== Saccharomyces cerevisiae RNA-binding protein MRN1 (MRN1) ==

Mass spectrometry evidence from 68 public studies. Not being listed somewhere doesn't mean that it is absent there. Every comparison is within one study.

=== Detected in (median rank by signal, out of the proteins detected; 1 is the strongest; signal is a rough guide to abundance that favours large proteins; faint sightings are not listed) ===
cultured cells	rank 1300 of 3400 (60 studies, middle half 1100 to 1500)
colonies	rank 1500 of 2500 (1 study)

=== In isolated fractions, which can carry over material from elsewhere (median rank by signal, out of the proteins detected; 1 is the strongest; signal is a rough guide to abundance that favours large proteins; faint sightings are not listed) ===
cultured cells, chromatin	rank 510 of 4600 (1 study)
cultured cells, ribosomes	rank 440 of 1900 (1 study)
cultured cells, 24,000 g pellet	rank 930 of 3400 (1 study)
cultured cells, 12,000 g pellet	rank 990 of 3600 (1 study)
cultured cells, 6,000 g pellet	rank 1200 of 4000 (1 study)

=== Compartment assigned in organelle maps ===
cytosol	yeast cells

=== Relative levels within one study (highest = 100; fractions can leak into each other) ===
fractions of cultured cells: whole 100, crude membranes 62, carbonate-washed membranes 60, ER membranes, Rtn1 immunoisolation 22
fractions of cultured cells: 50 kDa filter retentate 100, 100 kDa filter retentate 48, 30 kDa filter retentate 44
fractions of cultured cells: 6,000 g pellet 100, 24,000 g pellet 87, 12,000 g pellet 87, 1,000 g pellet 83, down to cytosol 16

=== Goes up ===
Saccharomyces cerevisiae chemostat cultures at dilution rate 0.2 per hour; nitrogen limitation (C/N 30) vs carbon limitation: 1.3-fold (n=2)
Saccharomyces cerevisiae chemostat cultures at dilution rate 0.2 per hour; nitrogen limitation (C/N 50) vs carbon limitation: 1.4-fold (n=2)
Saccharomyces cerevisiae cells; 42 °C for 60 min vs 25 °C, wild type: 3.2-fold (n=3)
Saccharomyces cerevisiae anchor-away strain cells; 42 °C for 30 min vs 25 °C, control strain: 1.8-fold (n=3)
mitochondria isolated from Saccharomyces cerevisiae YPH499 cells; Sam37 S194E,S199E,T201E phosphomimetic mutant vs wild type, both at 37 °C: 1.6-fold (n=4)
mitochondria isolated from Saccharomyces cerevisiae YPH499 cells; 37 °C vs 23 °C in wild type: 1.6-fold (n=4)

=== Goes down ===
soluble fraction of Saccharomyces cerevisiae cultures; 46 °C for 10 min vs 25 °C: 5.3-fold (n=3)
soluble fraction of Saccharomyces cerevisiae cultures; 46 °C for 30 min vs 25 °C: 6.3-fold (n=3)
clarified lysate of Saccharomyces cerevisiae BY4742 cells from log-phase culture; desiccated and rehydrated soluble fraction vs total lysate: 1.9-fold (n=3)

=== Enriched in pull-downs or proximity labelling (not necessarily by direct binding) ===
TAP-tag purifications from Saccharomyces cerevisiae cells vs total protein extract of Saccharomyces cerevisiae cells; Pab1-TAP pull-down vs total extract: 94-fold (n=3)

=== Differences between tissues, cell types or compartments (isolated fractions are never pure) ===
high-speed sedimentation fractions of cross-linked lysate of Saccharomyces cerevisiae cells expressing Myc-tagged Tpk3; pellet vs supernatant fraction, unstressed: 2.3-fold higher (n=3)
Saccharomyces cerevisiae cells expressing Elo3 bait grown in SCD complete medium; Elo3-isolated ER membranes vs whole cell lysate: 1.8-fold lower (n=3)
Saccharomyces cerevisiae cells expressing Rtn1 bait grown in SCD complete medium; Rtn1-isolated ER membranes vs whole cell lysate: 1.8-fold lower (n=3)

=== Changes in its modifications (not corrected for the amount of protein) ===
T106 phosphorylation (Q08925): Saccharomyces cerevisiae wild-type cells grown in synthetic dextrose complete medium; nitrogen starvation vs exponential growth, wild type: 1.8-fold lower (n=6)